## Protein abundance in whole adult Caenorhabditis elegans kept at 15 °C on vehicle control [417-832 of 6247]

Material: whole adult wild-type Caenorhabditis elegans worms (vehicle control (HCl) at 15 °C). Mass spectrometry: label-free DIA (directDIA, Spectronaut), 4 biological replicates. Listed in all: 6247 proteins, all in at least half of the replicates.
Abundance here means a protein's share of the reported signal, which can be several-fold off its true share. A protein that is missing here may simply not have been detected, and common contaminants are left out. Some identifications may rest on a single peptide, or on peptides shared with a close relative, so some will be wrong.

suca-1 (Succinate--CoA ligase [ADP-forming] subunit beta, mitochondrial); 0.036%
F42A10.6 (MD-2-related lipid-recognition domain-containing protein); 0.035%
cyn-5 (Peptidyl-prolyl cis-trans isomerase 5); 0.035%
paa-1 (Probable serine/threonine-protein phosphatase PP2A regulatory subunit); 0.035%
T23E7.2e (Aggrecan core protein); 0.035%
aco-1 (Cytoplasmic aconitate hydratase); 0.035%
F52E4.1a (Propionyl-CoA carboxylase beta chain, mitochondrial); 0.035%
nkb-3 (Probable sodium/potassium-transporting ATPase subunit beta-3); 0.035%
T25C12.3 (C-type LECtin); 0.035%
sdha-1 (Succinate dehydrogenase [ubiquinone] flavoprotein subunit, mitochondrial); 0.035%
pas-3 (Proteasome subunit alpha type-4); 0.035%
Y92H12BR.3 (Uncharacterized protein Y92H12BR.3); 0.035%
F15A2.1a (Nematode cuticle collagen N-terminal domain-containing protein); 0.034%
W02B12.15a (Iron-binding zinc finger CDGSH type domain-containing protein); 0.034%
T10B10.2 (Peptidase M16 N-terminal domain-containing protein); 0.034%
rps-15 (Small ribosomal subunit protein uS19); 0.034%
pam-1 (Puromycin-sensitive aminopeptidase); 0.034%
hsp-110 (Heat shock protein 110); 0.034%
F43G9.9 (Calponin-homology (CH) domain-containing protein); 0.034%
Y38F1A.9 (Ig-like domain-containing protein); 0.034%
vit-1 (Vitellogenin-1); 0.034%
ribo-1 (Dolichyl-diphosphooligosaccharide--protein glycosyltransferase subunit 1); 0.034%
rsp-6 (Probable splicing factor, arginine/serine-rich 6); 0.034%
W06A7.3b (Reticulon-like protein); 0.033%
T28C6.1a (Glycine-rich cell wall structural protein 1.8-like); 0.033%
lys-1 (Lysozyme-like protein 1); 0.033%
ctb-1 (Cytochrome b); 0.033%
C29F7.3 (UMP-CMP kinase 1); 0.033%
snr-3 (Probable small nuclear ribonucleoprotein Sm D1); 0.033%
fah-1 (Fumarylacetoacetase); 0.033%
ZK813.3 (FIP (Fungus-Induced Protein) Related); 0.033%
pah-1 (Phenylalanine-4-hydroxylase); 0.033%
F13G11.3; 0.033%
pdi-6 (Protein disulfide-isomerase A6 homolog); 0.033%
M02F4.8b (Aquaporin-9); 0.033%
adh-1 (Alcohol dehydrogenase 1); 0.033%
T28B4.3 (Transthyretin-like family protein); 0.033%
T23E7.2a (Aggrecan core protein); 0.033%
F54D5.12 (FAD-binding PCMH-type domain-containing protein); 0.033%
pdi-2 (Protein disulfide-isomerase 2); 0.033%
gsr-1 (Glutathione reductase, mitochondrial); 0.032%
aptf-4 (Transcription factor aptf-4); 0.032%
ttr-16 (Transthyretin-like protein 16); 0.032%
H43I07.1b (OPA3-like protein); 0.032%, detected in 2 of 4
ldh-1 (L-lactate dehydrogenase); 0.032%
clec-87 (C-type lectin domain-containing protein 87); 0.032%
Y71H2AM.23 (Elongation factor Tu, mitochondrial); 0.032%
ifb-2 (Intermediate filament protein ifb-2); 0.032%
C02B10.1 (Isovaleryl-CoA dehydrogenase, mitochondrial); 0.032%
Y80D3A.1 (tryptophan--tRNA ligase); 0.032%
art-1 (Probable very-long-chain enoyl-CoA reductase art-1); 0.032%
ZK1248.16 (Galectin); 0.032%
F56E3.3a (Kinesin-like protein unc-104); 0.032%, detected in 3 of 4
plin-1 (Perilipin-1 homolog); 0.032%
W01A11.4 (Galectin); 0.032%
C13D9.3 (7TM GPCR, serpentine receptor class r (Str)); 0.032%, detected in 3 of 4
vha-15 (Probable V-type proton ATPase subunit H 2); 0.031%
F38B2.4 (Adenylate kinase isoenzyme 1); 0.031%
K06A5.6 (Short\/branched chain specific acyl-CoA dehydrogenase, mitochondrial); 0.031%
mpdu-1 (Mannose-P-dolichol utilization defect 1 protein homolog); 0.031%
W10C8.5 (arginine kinase); 0.031%
icl-1 (Bifunctional glyoxylate cycle protein); 0.031%
C17H12.8 (CUB-like domain-containing protein); 0.031%
F09E5.3 (Putative deoxyribose-phosphate aldolase); 0.031%
phb-1 (Mitochondrial prohibitin complex protein 1); 0.031%
K06G5.1 (VWFA domain-containing protein); 0.031%
K08E3.5a (UTP--glucose-1-phosphate uridylyltransferase); 0.031%
prmt-1 (Protein arginine N-methyltransferase 1); 0.031%
sup-1 (Protein SUP-1); 0.031%
pfn-3 (Profilin-3); 0.031%
hadb-1 (Probable 3-ketoacyl-CoA thiolase); 0.031%
nol-56 (Nucleolar protein 56); 0.03%
W05G11.6 (phosphoenolpyruvate carboxykinase (GTP)); 0.03%
K11D9.2b (Calcium-transporting ATPase); 0.03%
gst-5 (Probable glutathione S-transferase 5); 0.03%
rpl-9 (Large ribosomal subunit protein uL6); 0.03%
cct-3 (T-complex protein 1 subunit gamma); 0.03%
iff-2 (Eukaryotic translation initiation factor 5A-2); 0.03%
T22F3.3a (Alpha-1,4 glucan phosphorylase); 0.03%
VW06B3R.1a (Peptidase_M16 domain-containing protein); 0.03%
T05G5.10b (Eukaryotic translation initiation factor 5A); 0.03%
C08F11.12/Y45F10C.2 (UPF0375 protein C08F11.12); 0.03%
Y53F4B.29 (Glutathione S-Transferase); 0.03%
pyp-1 (Inorganic pyrophosphatase 1); 0.03%
sdhb-1 (Succinate dehydrogenase [ubiquinone] iron-sulfur subunit, mitochondrial); 0.03%
Y87G2A.8a (Glucose-6-phosphate isomerase); 0.03%
F13E6.1 (Uncharacterized protein F13E6.1); 0.03%
lmtr-2 (Ragulator complex protein LAMTOR2 homolog); 0.03%
acdh-10 (Probable medium-chain specific acyl-CoA dehydrogenase 10, mitochondrial); 0.03%
nstp-4 (UDP-N-acetylglucosamine/UDP-N-acetylgalactosamine transporter nstp-4); 0.03%
dhs-3 (Protein dhs-3); 0.03%
ZK105.1 (DUF19 domain-containing protein); 0.03%
bckd-1A (2-oxoisovalerate dehydrogenase subunit alpha, mitochondrial); 0.03%
F35G2.2 (Isochorismatase-like domain-containing protein); 0.029%
unc-60 (Actin-depolymerizing factor 2, isoform c); 0.029%
chch-3 (MICOS complex subunit MIC19); 0.029%
dlc-1 (Dynein light chain 1, cytoplasmic); 0.029%
acbp-1 (Acyl-CoA-binding protein homolog 1); 0.029%
tomm-22 (Mitochondrial import receptor subunit TOM22 homolog); 0.029%
T14G12.3; 0.029%
T08B2.7a (Enoyl-CoA hydratase); 0.029%
K11D9.2a (Calcium-transporting ATPase); 0.029%
E04F6.5a (Very long-chain specific acyl-CoA dehydrogenase, mitochondrial); 0.029%
Y48G1C.13 (Chitin-binding type-2 domain-containing protein); 0.029%
F09F7.4a (3-hydroxyisobutyryl-CoA hydrolase, mitochondrial); 0.029%
M02F4.8a (Aquaporin-9); 0.029%
clec-88 (C-type lectin domain-containing protein 88); 0.029%
B0513.3a (60S ribosomal protein L29); 0.029%
Y43F4B.5a (Phosphoglucomutase-2); 0.029%
F35C5.6 (C-type LECtin); 0.029%
ran-4 (Probable nuclear transport factor 2); 0.029%
unc-85 (Probable histone chaperone asf-1); 0.029%
moma-1 (MICOS complex subunit MIC27); 0.029%
his-2 (Histone H3); 0.029%
F22A3.2 (Transthyretin-like family protein); 0.029%
cpl-1 (Cathepsin L-like); 0.028%
copd-1 (Probable coatomer subunit delta); 0.028%
W05E7.1 (Ground-like domain-containing protein); 0.028%
W01B11.3 (Nop domain-containing protein); 0.028%
F15E11.12a (Up-regulated in Daf-2 domain-containing protein); 0.028%
snr-4 (Probable small nuclear ribonucleoprotein Sm D2); 0.028%
C53A5.1; 0.028%
hsp-16.1 (Heat shock protein Hsp-16.1/Hsp-16.11); 0.028%
C31E10.7 (Cytochrome b5 heme-binding domain-containing protein); 0.028%
nkb-1 (Sodium/potassium-transporting ATPase subunit beta-1); 0.028%
rpt-4 (Probable 26S proteasome regulatory subunit 10B); 0.028%
C03G5.10 (Nematode Specific Peptide family, group C); 0.028%
inf-1 (Eukaryotic initiation factor 4A); 0.028%
Y39G10AR.8 (protein-synthesizing GTPase); 0.028%
asb-1 (ATP synthase F(0) complex subunit B1, mitochondrial); 0.028%
adh-5 (Alcohol dehydrogenase class-3); 0.028%
cox-6A (Cytochrome c oxidase subunit 6A, mitochondrial); 0.028%
Y37E3.17a (Dimethylglycine dehydrogenase, mitochondrial); 0.028%
K08F4.9 (NAD(P)-binding protein); 0.028%
F36H1.1a (peptidylprolyl isomerase); 0.027%
pbs-5 (Proteasome subunit pbs-5); 0.027%
sucl-1 (Succinate--CoA ligase [ADP/GDP-forming] subunit alpha, mitochondrial); 0.027%
rpn-11 (26S proteasome non-ATPase regulatory subunit 14); 0.027%
C17G10.5; 0.027%
K08D12.3a (CCHC-type domain-containing protein); 0.027%
rho-1 (Ras-like GTP-binding protein rhoA); 0.027%
R02D3.1a (Saccharopine dehydrogenase); 0.027%
K05C4.2 (Protein jagunal homolog); 0.027%
Y105C5B.5a (DUF4440 domain-containing protein); 0.027%
K10D2.6 (NADPH--cytochrome P450 reductase); 0.027%
F53F1.2 (NADP-dependent oxidoreductase domain-containing protein); 0.027%
T02G5.9b (Lysine--tRNA ligase); 0.027%
T08A9.9 (Saposin B-type domain-containing protein); 0.027%
K12C11.1a (Aminopeptidase P N-terminal domain-containing protein); 0.027%
ipgm-1 (2,3-bisphosphoglycerate-independent phosphoglycerate mutase); 0.027%
ZK1307.1 (Uncharacterized protein ZK1307.1); 0.027%
Y54E10BL.5 (NADH dehydrogenase [ubiquinone] iron-sulfur protein 5); 0.027%
rps-27 (Small ribosomal subunit protein eS27); 0.027%
W01D2.1 (Ribosomal protein L37); 0.026%
C18B2.4 (GRAM domain-containing protein); 0.026%
W06D4.5 (PX domain-containing protein); 0.026%
Y62E10A.1 (Large ribosomal subunit protein P2); 0.026%
C16A3.5 (NADH dehydrogenase [ubiquinone] 1 beta subcomplex subunit 9); 0.026%
R02F11.4; 0.026%, detected in 3 of 4
F37C12.3 (Acyl carrier protein); 0.026%
C39F7.4; 0.026%
Y55F3AM.13 (FH2 domain-containing protein); 0.026%
F46G10.1a (BTB domain-containing protein); 0.026%
gsp-2 (Serine/threonine-protein phosphatase PP1-beta); 0.026%
Y67H2A.5; 0.026%
laf-1 (ATP-dependent RNA helicase laf-1); 0.026%
Y71G12B.11b (FERM domain-containing protein); 0.026%
Y51A2D.9a (TransThyretin-Related family domain); 0.026%
rpn-7 (26S proteasome non-ATPase regulatory subunit 6); 0.026%
F57H12.1 (ADP-ribosylation factor); 0.026%
Y48A6B.3 (Putative H/ACA ribonucleoprotein complex subunit 2-like protein); 0.026%
F55H12.4 (DB domain-containing protein); 0.025%
eif-3.K (Eukaryotic translation initiation factor 3 subunit K); 0.025%
sti-1 (Stress-induced-phosphoprotein 1); 0.025%
Y71G12B.14 (Sm domain-containing protein); 0.025%
C08F8.9; 0.025%
ZK1058.9b; 0.025%
gars-1 (Glycine--tRNA ligase); 0.025%
F23D12.11 (GLOBIN domain-containing protein); 0.025%
T02H6.11 (Cytochrome b-c1 complex subunit 7); 0.025%
E02D9.1 (K Homology domain-containing protein); 0.025%
ZK1098.11 (Protein NATD1); 0.025%
T24B8.5 (ShKT domain-containing protein); 0.025%
nars-1 (Asparagine--tRNA ligase, cytoplasmic); 0.025%
C30F8.2 (V-type proton ATPase subunit); 0.025%
rpt-6 (26S proteasome regulatory subunit 8); 0.025%
R12E2.3 (MPN domain-containing protein); 0.025%
Y48B6A.12 (Malic enzyme); 0.025%
Y57G11C.3 (Putative 6-phosphogluconolactonase); 0.025%
eif-3.G (Eukaryotic translation initiation factor 3 subunit G); 0.025%
glb-1 (Globin-like protein); 0.024%
F32B6.2 (Methylcrotonoyl-CoA carboxylase subunit alpha, mitochondrial); 0.024%
mlc-5 (Myosin-2 essential light chain); 0.024%
Y105E8A.4 (Enoyl-CoA hydratase); 0.024%
tag-225 (Putative metalloproteinase inhibitor tag-225); 0.024%
R151.2a (ribose-phosphate diphosphokinase); 0.024%
H14N18.3 (Transthyretin-like family protein); 0.024%
Y44A6D.2 (Antitoxin); 0.024%
F28F8.4 (F-box domain-containing protein); 0.024%
bcat-1 (Branched-chain-amino-acid aminotransferase, cytosolic); 0.024%
dpyd-1 (Dihydropyrimidine dehydrogenase [NADP(+)]); 0.024%
C14F11.5a (SHSP domain-containing protein); 0.024%
ima-2 (Importin subunit alpha-2); 0.024%
F22E10.5 (Choline\/ethanolaminephosphotransferase 1-like); 0.024%
T05B11.3 (Clathrin light chain); 0.024%
vha-19 (V-type proton ATPase subunit S1); 0.024%
nst-1 (Guanine nucleotide-binding protein-like 3 homolog); 0.024%
T26C5.1 (Glutathione S-transferase); 0.024%
E04F6.8 (Cuticle protein); 0.024%
sptl-1 (Serine palmitoyltransferase 1); 0.024%
R12E2.13 (MIR domain-containing protein); 0.024%
hsp-4 (Endoplasmic reticulum chaperone BiP homolog); 0.024%
T12D8.8 (STI1 domain-containing protein); 0.024%
Y47G6A.21 (DeHydrogenases, Short chain); 0.024%
cth-2 (Putative cystathionine gamma-lyase 2); 0.024%
fars-3 (Phenylalanine--tRNA ligase beta subunit); 0.024%
C34C12.8 (GrpE protein homolog, mitochondrial); 0.024%
glh-1 (ATP-dependent RNA helicase glh-1); 0.024%
F13H8.7 (CN hydrolase domain-containing protein); 0.023%
F58E10.3a (RNA helicase); 0.023%
cpi-1 (Cystatin cpi-1); 0.023%
dad-1 (Dolichyl-diphosphooligosaccharide--protein glycosyltransferase subunit dad-1); 0.023%
Y71H2AR.1 (Thioredoxin domain-containing protein 17); 0.023%
nlp-40 (Neuropeptide-like peptides nlp-40); 0.023%
mboa-6 (Lysophospholipid acyltransferase 5); 0.023%
T21H3.1a (Fungal lipase-like domain-containing protein); 0.023%
hpo-8 (Very-long-chain (3R)-3-hydroxyacyl-CoA dehydratase hpo-8); 0.023%
K12H4.5 (Uncharacterized protein K12H4.5); 0.023%
T20B12.7 (Anamorsin homolog); 0.023%
F31D4.9 (NADH dehydrogenase [ubiquinone] 1 alpha subcomplex subunit 1); 0.023%
cct-8 (T-complex protein 1 subunit theta); 0.023%
got-1.2 (Aspartate aminotransferase, cytoplasmic); 0.023%
F43G9.5 (Cleavage and polyadenylation specificity factor subunit 5); 0.023%
Y73B6BL.6a (RRM domain-containing protein); 0.023%
hrpk-1 (Heterogeneous nuclear ribonucleoprotein K homolog); 0.023%
C54G6.5 (Saposin B-type domain-containing protein); 0.023%
uaf-1 (Splicing factor U2AF 65 kDa subunit); 0.023%
Y106G6H.2 (Polyadenylate-binding protein); 0.023%
cif-1 (COP9/Signalosome and eIF3 complex-shared subunit 1); 0.023%
Y43F8C.8; 0.023%
gst-36 (Probable glutathione S-transferase gst-36); 0.023%
pqn-59 (Prion-like (glutamine/asparagine-rich) domain bearing protein pqn-59); 0.023%
dars-1 (Aspartate--tRNA ligase, cytoplasmic); 0.023%
C17E4.5 (RRM domain-containing protein); 0.023%
tfg-1 (Protein tfg-1); 0.023%
prp-19 (Pre-mRNA-processing factor 19); 0.023%
cdc-48.1 (Transitional endoplasmic reticulum ATPase homolog 1); 0.023%
rpt-1 (26S proteasome regulatory subunit 7); 0.023%
mua-6 (Intermediate filament protein ifa-2); 0.023%
mig-6 (Papilin); 0.023%
Y59A8A.3 (Ribosome-binding protein 1); 0.022%
F38A5.7; 0.022%
Y56A3A.19 (Acyl carrier protein); 0.022%
eif-2A (Eukaryotic translation initiation factor 2A); 0.022%
Y54G2A.14 (C-type lectin domain-containing protein); 0.022%
pbs-4 (Proteasome subunit beta type-2); 0.022%
cysl-2 (Bifunctional L-3-cyanoalanine synthase/cysteine synthase); 0.022%
R05F9.6 (phosphoglucomutase (alpha-D-glucose-1,6-bisphosphate-dependent)); 0.022%
W03G11.1a (Nematode cuticle collagen N-terminal domain-containing protein); 0.022%
pas-4 (Proteasome subunit alpha type-7); 0.022%
F25E2.2a (ShKT domain-containing protein); 0.022%
F11E6.8a (Protein kinase domain-containing protein); 0.022%
pycr-4 (Putative pyrroline-5-carboxylate reductase 4); 0.022%
hars-1 (Histidine--tRNA ligase); 0.022%
F13G3.4; 0.022%
Y34B4A.9 (DUF19 domain-containing protein); 0.022%
Y39G8B.1a (NADP-dependent oxidoreductase domain-containing protein); 0.022%
pyc-1 (Pyruvate carboxylase 1); 0.022%
F37C12.7 (AMP-binding domain-containing protein); 0.022%
F29C4.2 (Mitochondrial cytochrome c oxidase subunit VIc\/VIIs domain-containing protein); 0.022%
Y69A2AR.3 (NADH dehydrogenase [ubiquinone] flavoprotein 3, mitochondrial); 0.022%
K07A1.6 (TIL domain-containing protein); 0.022%
smo-1 (Small ubiquitin-related modifier); 0.022%
ttr-2 (Transthyretin-like protein 2); 0.022%
B0334.3a (2-hydroxyacyl-CoA lyase 1); 0.022%
sams-4 (Probable S-adenosylmethionine synthase 4); 0.022%
Y51H7C.1 (CLIP domain-containing serine protease); 0.022%
eif-3.L (Eukaryotic translation initiation factor 3 subunit L); 0.022%
mpc-2 (Probable mitochondrial pyruvate carrier 2); 0.022%
glp-4 (Valine--tRNA ligase); 0.022%
VC5.3a (Polyprotein allergen nematode domain-containing protein); 0.022%
Y38C1AA.11 (Thioredoxin domain-containing protein); 0.022%
C44F1.3 (Galectin); 0.022%
Y18D10A.11 (Dynein regulatory complex subunit 4); 0.022%
rpl-11.2 (Large ribosomal subunit protein uL5B); 0.022%
Y23H5A.7c (cysteine--tRNA ligase); 0.022%
vha-8 (V-type proton ATPase subunit E); 0.022%
F25B4.9 (C-type lectin domain-containing protein); 0.022%
Y60A3A.21a (Conserved secreted protein); 0.022%
vha-1 (V-type proton ATPase 16 kDa proteolipid subunit c 1); 0.022%
ogdh-1 (2-oxoglutarate dehydrogenase, mitochondrial); 0.021%
ubc-13 (Ubiquitin-conjugating enzyme E2 13); 0.021%
cyc-2.1 (Cytochrome c 2.1); 0.021%
F42G8.10 (NADH dehydrogenase [ubiquinone] 1 beta subcomplex subunit 11, mitochondrial); 0.021%
F41C3.3 (long-chain-fatty-acid-CoA ligase); 0.021%
ostb-1 (Dolichyl-diphosphooligosaccharide--protein glycosyltransferase 48 kDa subunit); 0.021%
rpt-5 (26S protease regulatory subunit 6A); 0.021%
Y66H1B.2a (Calponin-homology (CH) domain-containing protein); 0.021%
C47E12.5a (Ubiquitin-activating enzyme E1 C-terminal domain-containing protein); 0.021%
F54E2.1 (CUB_2 domain-containing protein); 0.021%
ufc-1 (Ubiquitin-fold modifier-conjugating enzyme 1); 0.021%
gtbp-1 (Ras GTPase-activating protein-binding protein gtbp-1); 0.021%
F42G4.11; 0.021%
his-3 (Histone H2A); 0.021%
T27F2.2a (Rap-GAP domain-containing protein); 0.021%
rrc-1 (GTPase-activating protein rrc-1); 0.021%
F58D5.1a (RRM domain-containing protein); 0.021%
Y57G11C.13 (ADP-ribosylation factor-like protein 8B); 0.021%
H19N07.1a (Tr-type G domain-containing protein); 0.021%
gyg-1 (Glycogenin-1); 0.021%
ifb-1 (Intermediate filament protein ifb-1); 0.021%
C08F11.8 (UDP-glucuronosyltransferase); 0.021%
Y47G6A.33 (C6 domain-containing protein); 0.021%
M02H5.8a (30S ribosomal protein S15); 0.021%
C50F2.4 (DUF281 domain-containing protein); 0.021%
F43E2.7 (Mitochondrial carrier); 0.021%
K01D12.12 (glutathione S-transferase); 0.021%
daf-22 (Non-specific lipid-transfer protein-like 2); 0.021%
F57F4.3 (ET module); 0.021%
M88.5e (K Homology domain-containing protein); 0.021%
Y53G8AL.2 (NmrA-like domain-containing protein); 0.02%
eif-3.B (Eukaryotic translation initiation factor 3 subunit B); 0.02%
sqv-4 (UDP-glucose 6-dehydrogenase); 0.02%
Y105C5B.28a (Glutamine synthetase); 0.02%
E01A2.1a (GCS light chain); 0.02%
chc-1 (Probable clathrin heavy chain 1); 0.02%
eif-3.D (Eukaryotic translation initiation factor 3 subunit D); 0.02%
C24D10.6 (CHCH domain-containing protein); 0.02%
cct-6 (T-complex protein 1 subunit zeta); 0.02%
F20D1.3 (Protein Skeletor); 0.02%
K01D12.11 (glutathione S-transferase); 0.02%
W01F3.2; 0.02%
F32A11.1 (Mitochondrial import inner membrane translocase subunit Tim21); 0.02%
F56D12.5 (Hyaluronan\/mRNA-binding protein domain-containing protein); 0.02%
K09E2.3 (DUF1513 domain-containing protein); 0.02%
Y43F8C.2; 0.02%
elo-1 (Long chain fatty acid elongase 1); 0.02%
ZK20.3 (UV excision repair protein RAD23); 0.02%
T10E9.7 (NADH dehydrogenase [ubiquinone] iron-sulfur protein 3, mitochondrial); 0.02%
fum-1 (Probable fumarate hydratase, mitochondrial); 0.02%
Y62H9A.4 (DUF4362 domain-containing protein); 0.02%
gst-42 (Probable maleylacetoacetate isomerase); 0.02%
crls-1 (Cardiolipin synthase (CMP-forming)); 0.02%
C34B2.7 (Succinate dehydrogenase [ubiquinone] flavoprotein subunit, mitochondrial); 0.02%
Y105E8B.1k (Tropomyosin); 0.02%
trx-2 (Probable thioredoxin-2); 0.02%
W06H8.2 (NADH:flavin oxidoreductase\/NADH oxidase N-terminal domain-containing protein); 0.02%
elo-5 (Long chain fatty acid elongase 5); 0.02%
T05H4.13a (Aldehyde dehydrogenase); 0.02%
F39H11.5 (Proteasome subunit beta); 0.02%
R05D8.8; 0.02%
ZK121.1a (Glutaredoxin domain-containing protein); 0.02%
iars-1 (Isoleucine--tRNA ligase, cytoplasmic); 0.02%
ZK809.3 (NADH dehydrogenase [ubiquinone] 1 beta subcomplex subunit 6); 0.02%
E04F6.3 (MaoC-like domain-containing protein); 0.019%
mccc-2 (Probable methylcrotonoyl-CoA carboxylase beta chain, mitochondrial); 0.019%
W03F11.1a (Chitin-binding type-2 domain-containing protein); 0.019%
cpz-1 (Cathepsin Z-1); 0.019%
Y57G11C.10a (Rab GDP dissociation inhibitor); 0.019%
F40E10.3 (Calsequestrin); 0.019%
tars-1 (Threonine--tRNA ligase, cytoplasmic); 0.019%
irg-7 (Protein irg-7); 0.019%
ZK632.9 (Uncharacterized protein ZK632.9); 0.019%
T06D8.8 (26S proteasome non-ATPase regulatory subunit 13); 0.019%
tnc-2 (Troponin C, isoform 2); 0.019%
F10A3.17 (DUF38 domain-containing protein); 0.019%
F20D12.1a (Piwi domain-containing protein); 0.019%
F13D2.1a (Alpha-2-macroglobulin domain-containing protein); 0.019%, detected in 3 of 4
ZK856.7 (Secreted protein); 0.019%
haao-1 (3-hydroxyanthranilate 3,4-dioxygenase); 0.019%
F56D12.1a (L-glutamate gamma-semialdehyde dehydrogenase); 0.019%
K11C4.3c (Spectrin beta chain); 0.019%
lbp-7 (Fatty acid-binding protein homolog 7); 0.019%
qars-1 (Probable glutamine--tRNA ligase); 0.019%
Y71F9AL.9 (CUE domain-containing protein); 0.019%
ruvb-1 (RuvB-like 1); 0.019%
cct-5 (T-complex protein 1 subunit epsilon); 0.019%
inx-17 (Innexin-17); 0.019%
T08H10.1 (NADP-dependent oxidoreductase domain-containing protein); 0.019%
erfa-1 (Eukaryotic peptide chain release factor subunit 1); 0.019%
upp-1 (Uridine and thymidine phosphorylase); 0.019%
mrpl-44 (Large ribosomal subunit protein mL44); 0.019%
wago-1 (Argonaute protein wago-1); 0.019%
asna-1 (ATPase asna-1); 0.019%
F57F5.1 (Peptidase C1A papain C-terminal domain-containing protein); 0.019%
pbs-3 (Proteasome subunit beta type-3); 0.019%
ttr-3 (Transthyretin-like protein 3); 0.019%
R12E2.12 (Small ribosomal subunit protein bS6m); 0.019%
tth-1 (Thymosin beta); 0.019%
pdha-1 (Probable pyruvate dehydrogenase E1 component subunit alpha, mitochondrial); 0.019%
F28A12.4 (Peptidase A1 domain-containing protein); 0.019%
nrfl-1 (Na(+)/H(+) exchange regulatory cofactor-like protein nrfl-1); 0.019%
his-1 (Histone H4); 0.019%
C35D10.11 (MSP domain-containing protein); 0.019%
F40F4.4b (Cytosolic fatty-acid binding proteins domain-containing protein); 0.019%
C50F2.6a (peptidylprolyl isomerase); 0.019%
T24H10.6 (Dynein light chain roadblock); 0.019%
R05H5.3 (Thioredoxin domain-containing protein); 0.019%
C27H6.8 (MYG1 protein C27H6.8); 0.019%
Y57G7A.10 (ER membrane protein complex subunit 2); 0.019%
R11E3.8a (acylaminoacyl-peptidase); 0.019%
asp-4 (Aspartic protease 4); 0.019%
dnpp-1 (Aspartyl aminopeptidase); 0.018%
W03C9.3 (Ras-related protein Rab-7a); 0.018%
tax-6 (Serine/threonine-protein phosphatase 2B catalytic subunit); 0.018%
manf-1 (Mesencephalic astrocyte-derived neurotrophic factor homolog); 0.018%
cpr-6 (Cathepsin B-like cysteine proteinase 6); 0.018%
W04D2.1a (Alpha-actinin, sarcomeric); 0.018%
nrf-5 (Nose resistant to fluoxetine protein 5); 0.018%
ife-2 (Eukaryotic translation initiation factor 4E-2); 0.018%
rpn-6.1 (Probable 26S proteasome regulatory subunit rpn-6.1); 0.018%
M6.1e (Intermediate filament protein ifc-2); 0.018%
VF13D12L.3 (Malate dehydrogenase); 0.018%
gst-7 (Probable glutathione S-transferase 7); 0.018%
Y54E10BR.5 (Signal peptidase complex catalytic subunit SEC11); 0.018%
D2030.5 (VOC domain-containing protein); 0.018%